**NCU00692, Chaperone dnaK, Neurospora crassa**

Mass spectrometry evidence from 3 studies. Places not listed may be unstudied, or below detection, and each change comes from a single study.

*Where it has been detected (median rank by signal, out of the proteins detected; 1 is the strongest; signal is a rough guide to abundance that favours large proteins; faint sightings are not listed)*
- cultured cells; rank 150 of 3200 (2 studies)
- conidia; rank 340 of 3600 (1 study)
- mycelium; rank 420 of 3600 (1 study)